== rpl9, Large ribosomal subunit protein uL6 in Danio rerio ==

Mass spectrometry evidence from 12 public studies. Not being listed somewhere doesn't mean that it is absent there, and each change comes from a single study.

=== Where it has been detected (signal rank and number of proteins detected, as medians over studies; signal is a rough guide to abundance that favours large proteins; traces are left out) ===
- PAC2 cells | #130 of 6400 (1 study)
- liver | #170 of 3000 (2 studies, 150 to 190)
- endothelial cells | #150 of 2000 (1 study)
- larval trunk | #300 of 5700 (1 study)
- larva | #380 of 3700 (2 studies, 280 to 470)
- atrium | #750 of 5300 (1 study)
- embryo | #590 of 2700 (2 studies, 110 to 1100)
- testis | #390 of 1100 (1 study)
- ventricle | #970 of 5000 (1 study)
- eye | #1100 of 2700 (1 study)
- gastrointestinal tract | #860 of 1700 (1 study)